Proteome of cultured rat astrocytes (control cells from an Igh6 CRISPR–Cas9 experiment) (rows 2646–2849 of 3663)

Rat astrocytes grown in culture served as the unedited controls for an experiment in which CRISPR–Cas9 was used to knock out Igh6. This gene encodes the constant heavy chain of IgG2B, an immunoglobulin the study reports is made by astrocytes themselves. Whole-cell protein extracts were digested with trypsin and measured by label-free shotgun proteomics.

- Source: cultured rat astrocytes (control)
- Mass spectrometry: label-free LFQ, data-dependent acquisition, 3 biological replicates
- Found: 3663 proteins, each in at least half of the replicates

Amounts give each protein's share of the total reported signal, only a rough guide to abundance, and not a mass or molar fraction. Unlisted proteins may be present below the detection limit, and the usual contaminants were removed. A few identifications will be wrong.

Akap9 (A-kinase anchoring protein 9): 21 ppm; Amotl2 (Angiomotin-like protein 2): 21 ppm; Cops7b (COP9 signalosome subunit 7B): 21 ppm, detected in 2 of 3; Samd4b (Sterile alpha motif domain containing 4B): 21 ppm; Yipf4 (Protein YIPF4): 21 ppm; Cwc27 (Spliceosome-associated protein CWC27 homolog): 21 ppm; Bckdk (Branched-chain alpha-ketoacid dehydrogenase kinase): 20 ppm; Ripor1 (Rho family-interacting cell polarization regulator 1): 20 ppm; Nup58 (Nucleoporin p58/p45): 20 ppm; Psmg2 (Proteasome assembly chaperone 2): 20 ppm; Gak (Cyclin-G-associated kinase): 20 ppm; Cnot10 (CCR4-NOT transcription complex subunit 10): 20 ppm; Ftsj1 (Putative tRNA (cytidine(32)/guanosine(34)-2-O)-methyltransferase): 20 ppm; Acss2 (Propionate--CoA ligase): 20 ppm; Sorbs3: 20 ppm, detected in 2 of 3.
Tbce (Tubulin-specific chaperone E): 20 ppm; Cul4a (Cullin-4A): 20 ppm; Arhgef17 (Rho guanine nucleotide exchange factor 17): 20 ppm; Spag7 (Sperm-associated antigen 7): 20 ppm; Itpr3 (Inositol 1,4,5-trisphosphate-gated calcium channel ITPR3): 20 ppm; Atad2 (ATPase family AAA domain-containing protein 2): 20 ppm; Sf3b4 (Splicing factor 3B subunit 4): 20 ppm; Bpnt2 (Golgi-resident adenosine 3',5'-bisphosphate 3'-phosphatase): 20 ppm; Igsf3 (Immunoglobulin superfamily member 3): 20 ppm; Exoc5 (Exocyst complex component 5): 20 ppm, detected in 2 of 3; Ate1 (Arginyl-tRNA--protein transferase 1): 20 ppm; Rraga/RragB (Ras-related GTP-binding protein A): 20 ppm; Gstm1 (Glutathione S-transferase Mu 1): 20 ppm, detected in 2 of 3; Vps37c (VPS37C subunit of ESCRT-I): 20 ppm; Bdh1 (D-beta-hydroxybutyrate dehydrogenase, mitochondrial): 20 ppm.
Cryzl1 (Crystallin zeta like 1): 20 ppm; Dip2b (Disco-interacting protein 2 homolog B): 20 ppm; Prkd1 (Serine/threonine-protein kinase D1): 20 ppm; Wapl (Wings apart-like protein homolog): 20 ppm; Exoc4 (Exocyst complex component 4): 20 ppm; Gphn (Gephyrin): 20 ppm; Golt1b (Golgi transport 1B): 20 ppm; Cmtr1 (Cap-specific mRNA (nucleoside-2'-O-)-methyltransferase 1): 20 ppm; Wdr11 (WD repeat domain 11): 20 ppm; Mtfr1l (Mitochondrial fission regulator 1-like): 20 ppm; Unc5b (Netrin receptor UNC5B): 20 ppm; Usp1 (Ubiquitin carboxyl-terminal hydrolase 1): 20 ppm; Asah1 (Acid ceramidase): 20 ppm; Epdr1 (Mammalian ependymin-related protein 1): 20 ppm; Pak4 (Non-specific serine/threonine protein kinase): 20 ppm.
Tctn2 (V-type proton ATPase subunit a): 20 ppm; Pcyt2 (Ethanolamine-phosphate cytidylyltransferase): 19 ppm; Tmco1 (Calcium load-activated calcium channel): 19 ppm; Ptges2 (Prostaglandin E synthase 2): 19 ppm; Vps35l (VPS35 endosomal protein-sorting factor-like): 19 ppm; Setd3 (Actin-histidine N-methyltransferase): 19 ppm; Fhl3 (Four and a half LIM domains 3): 19 ppm; Nek7 (Serine/threonine-protein kinase Nek7): 19 ppm; Rbbp9 (Serine hydrolase RBBP9): 19 ppm; Cdc42bpb (Serine/threonine-protein kinase MRCK beta): 19 ppm; Dhx16 (Pre-mRNA-splicing factor ATP-dependent RNA helicase DHX16): 19 ppm; Mtmr2 (Phosphatidylinositol-3,5-bisphosphate 3-phosphatase MTMR2): 19 ppm; Wdfy1 (WD repeat and FYVE domain-containing protein 1): 19 ppm; Add3 (Gamma-adducin): 19 ppm, detected in 2 of 3; Nhlrc2 (NHL repeat-containing protein 2): 19 ppm.
Acsl1 (Long-chain-fatty-acid--CoA ligase 1): 19 ppm; Bag5 (BAG family molecular chaperone regulator 5): 19 ppm; Rab32: 19 ppm; Enoph1 (Enolase-phosphatase E1): 19 ppm; Exoc8 (Exocyst complex component 8): 19 ppm; Cog3 (Conserved oligomeric Golgi complex subunit 3): 19 ppm; Castor1 (Cytosolic arginine sensor for mTORC1 subunit 1): 19 ppm; Pdcd2l (Programmed cell death 2-like): 19 ppm; Cpne2 (Copine-2): 19 ppm; Etfdh (Electron transfer flavoprotein-ubiquinone oxidoreductase, mitochondrial): 19 ppm; Skic3 (SKI3 subunit of superkiller complex): 19 ppm; Fah (Fumarylacetoacetase): 19 ppm; Cul7 (Cullin-7): 19 ppm; Wdr74 (Testis expressed 54): 19 ppm; Ndrg3 (Protein NDRG3): 19 ppm.
Pml (PML nuclear body scaffold): 19 ppm; Zfp385a (Zinc finger protein 385A): 19 ppm; Mrpl1 (Large ribosomal subunit protein uL1m): 19 ppm; Zfp330 (Zinc finger protein 330): 19 ppm; Ric8a (Chaperone Ric-8A): 19 ppm; Plk1 (Serine/threonine-protein kinase PLK1): 19 ppm; Dus3l (tRNA-dihydrouridine(47) synthase [NAD(P)(+)]-like): 19 ppm; Coq9 (Ubiquinone biosynthesis protein COQ9, mitochondrial): 19 ppm; Sardh (Sarcosine dehydrogenase, mitochondrial): 19 ppm; Znf830 (Zinc finger protein 830): 19 ppm; Mgat2 (Alpha-1,6-mannosyl-glycoprotein 2-beta-N-acetylglucosaminyltransferase): 19 ppm; Morf4l2 (Mortality factor 4-like protein 2): 19 ppm, detected in 2 of 3; Nudt16l1 (Tudor-interacting repair regulator protein): 19 ppm; Dennd2b (DENN domain containing 2B): 19 ppm; Exosc2 (Exosome complex component RRP4): 19 ppm.
Sik3 (Serine/threonine-protein kinase SIK3): 19 ppm; Prkci (Protein kinase C iota type): 19 ppm; Pqbp1 (Polyglutamine-binding protein 1): 19 ppm; Ddx52 (Probable ATP-dependent RNA helicase DDX52): 19 ppm; H1-0 (Histone H1.0): 19 ppm; Mrpl37 (Large ribosomal subunit protein mL37): 19 ppm; Sntb2 (Beta-2-syntrophin): 19 ppm; Vps13a (Vacuolar protein sorting 13 homolog A): 19 ppm; Cyb5r1 (NADH-cytochrome b5 reductase 1): 19 ppm; Ppp4r3a (Protein phosphatase 4, regulatory subunit 3A): 19 ppm; Suz12 (SUZ12 polycomb repressive complex 2 subunit): 18 ppm; Hgh1 (Protein HGH1 homolog): 18 ppm; Acadm (Medium-chain specific acyl-CoA dehydrogenase, mitochondrial): 18 ppm; Tbc1d17: 18 ppm; Vps50 (Syndetin): 18 ppm.
Aatf (Protein AATF): 18 ppm; Mrpl39 (Large ribosomal subunit protein mL39): 18 ppm; Smarcad1 (SWI/SNF-related matrix-associated actin-dependent regulator of chromatin subfamily A containing DEAD/H box 1): 18 ppm; Nelfe (Negative elongation factor E): 18 ppm; Lancl1 (Glutathione S-transferase LANCL1): 18 ppm, detected in 2 of 3; Dhx37 (DEAH-box helicase 37): 18 ppm; Itch (E3 ubiquitin-protein ligase): 18 ppm, detected in 2 of 3; Clcc1 (Chloride channel CLIC-like protein 1): 18 ppm; Ilvbl (2-hydroxyacyl-CoA lyase 2): 18 ppm; Cc2d1a (Coiled-coil and C2 domain-containing protein 1A): 18 ppm; Tmem11 (Transmembrane protein 11, mitochondrial): 18 ppm, detected in 2 of 3; Gpam (Glycerol-3-phosphate acyltransferase 1, mitochondrial): 18 ppm; Nmt2 (Glycylpeptide N-tetradecanoyltransferase): 18 ppm; Eif2b3 (Translation initiation factor eIF2B subunit gamma): 18 ppm; Cemip2 (hyaluronoglucosaminidase): 18 ppm.
Ube2v2 (Ubiquitin-conjugating enzyme E2 variant 2): 18 ppm; Timm23 (Mitochondrial import inner membrane translocase subunit Tim23): 18 ppm, detected in 2 of 3; Tmed2 (Transmembrane emp24 domain-containing protein 2): 18 ppm; Ubr3 (E3 ubiquitin-protein ligase): 18 ppm, detected in 2 of 3; Vac14 (Protein VAC14 homolog): 18 ppm; Gas1: 18 ppm; Cebpz (CCAAT/enhancer-binding protein zeta): 18 ppm; Ctdp1 (RNA polymerase II subunit A C-terminal domain phosphatase): 18 ppm; Ube4a (Ubiquitin conjugation factor E4 A): 18 ppm; Dapk3 (Death-associated protein kinase 3): 18 ppm; Mphosph10 (U3 small nucleolar ribonucleoprotein protein MPP10): 18 ppm; Fkbp5: 18 ppm; Lmo7 (LMO7b): 18 ppm, detected in 2 of 3; Pdpk1 (3-phosphoinositide-dependent protein kinase 1): 18 ppm; Zng1 (Zinc-regulated GTPase metalloprotein activator 1): 18 ppm.
Nfatc2ip (NFATC2-interacting protein): 18 ppm; Smad2/Smad9 (Mothers against decapentaplegic homolog 2): 18 ppm; Sipa1 (Signal-induced proliferation-associated protein 1): 18 ppm; Utp14a (UTP14A small subunit processome component): 18 ppm; Tjp2 (Tight junction protein 2): 18 ppm; Cox15 (Cox15 protein): 18 ppm, detected in 2 of 3; Aarsd1 (Alanyl-tRNA editing protein Aarsd1): 18 ppm; Mrps24 (Mitochondrial ribosomal protein S24): 18 ppm; Met (Hepatocyte growth factor receptor): 18 ppm; Srbd1 (S1 RNA-binding domain-containing protein 1): 18 ppm; Pank3 (Pantothenate kinase 3): 17 ppm; Ppm1a (Protein phosphatase 1A): 17 ppm; C1h11orf58 (Small acidic protein): 17 ppm; Iqca1 (IQ motif containing with AAA domain 1): 17 ppm; Nrp2 (Neuropilin-2): 17 ppm.
Ctcf (Transcriptional repressor CTCF): 17 ppm; Sumf1 (Formylglycine-generating enzyme): 17 ppm; Snapin (SNARE-associated protein Snapin): 17 ppm, detected in 2 of 3; Mrps7 (Small ribosomal subunit protein uS7m): 17 ppm; Ftsj3 (pre-rRNA 2'-O-ribose RNA methyltransferase FTSJ3): 17 ppm; Zc3h7a (Zinc finger CCCH type containing 7 A): 17 ppm; Naxd (ATP-dependent (S)-NAD(P)H-hydrate dehydratase): 17 ppm; Stim1 (Stromal interaction molecule 1): 17 ppm; Gins3 (DNA replication complex GINS protein PSF3): 17 ppm; Atp7a (Copper-transporting ATPase 1): 17 ppm; Bag1 (BAG family molecular chaperone regulator 1): 17 ppm; Ldhb (L-lactate dehydrogenase B chain): 17 ppm; Nifk (MKI67 FHA domain-interacting nucleolar phosphoprotein): 17 ppm; Smn1 (Survival motor neuron protein): 17 ppm; Isoc1 (Isochorismatase domain-containing protein 1): 17 ppm.
B2m (Beta-2-microglobulin): 17 ppm; Echdc1 (Ethylmalonyl-CoA decarboxylase): 17 ppm; Prkca (Protein kinase C alpha type): 17 ppm; Nelfcd (Negative elongation factor complex member C/D): 17 ppm; Mpdu1 (Mannose-P-dolichol utilization defect 1 protein): 17 ppm; Mrps21 (Mitochondrial ribosomal protein S21): 17 ppm; Ak3 (GTP:AMP phosphotransferase AK3, mitochondrial): 17 ppm, detected in 2 of 3; Vps4a (Vacuolar protein sorting-associated protein 4A): 17 ppm; Slc2a1 (Solute carrier family 2, facilitated glucose transporter member 1): 17 ppm; Gtf2e1 (General transcription factor IIE subunit 1): 17 ppm; Trps1 (Zinc finger transcription factor Trps1): 17 ppm; Stat2 (Signal transducer and activator of transcription): 17 ppm; Alg5: 17 ppm; Akap2 (A-kinase anchor protein 2): 17 ppm; Smyd5 (Protein-lysine N-trimethyltransferase SMYD5): 17 ppm.
Fyn (Tyrosine-protein kinase Fyn): 17 ppm; Pbx1 (Pre-B-cell leukemia transcription factor 1): 17 ppm; Exosc8 (Exosome complex component RRP43): 17 ppm, detected in 2 of 3; Frem1 (Fras1 related extracellular matrix 1): 17 ppm; Pop1 (POP1 homolog, ribonuclease P/MRP subunit): 17 ppm; Nop9 (NOP9 nucleolar protein): 17 ppm; Qtrtd1 (Queuine tRNA-ribosyltransferase subunit QTRTD1): 17 ppm; Cdk9 (Cyclin-dependent kinase 9): 17 ppm; Timm21 (Mitochondrial import inner membrane translocase subunit Tim21): 17 ppm; Stam (Signal transducing adaptor molecule): 17 ppm, detected in 2 of 3; Zc3h11a (Uncharacterized protein): 17 ppm; Sugp1 (SURP and G-patch domain-containing protein 1): 17 ppm; Ralb (Ras-related protein Ral-B): 17 ppm; Eml3 (Echinoderm microtubule-associated protein-like 3): 17 ppm, detected in 2 of 3; Slc12a9 (Solute carrier family 12 member 9): 17 ppm.
Mt-atp8 (ATP synthase F(0) complex subunit 8): 17 ppm; Rab12 (Ras-related protein Rab-12): 17 ppm; Fam193a (Family with sequence similarity 193, member A): 17 ppm, detected in 2 of 3; Sigmar1 (Sigma non-opioid intracellular receptor 1): 17 ppm; Ebna1bp2 (EBNA1 binding protein 2): 17 ppm; Dctd (Deoxycytidylate deaminase): 17 ppm; Ndufs8 (NADH dehydrogenase [ubiquinone] iron-sulfur protein 8, mitochondrial): 17 ppm; Atg4b (Cysteine protease ATG4B): 17 ppm; Haus5 (HAUS augmin-like complex, subunit 5): 17 ppm.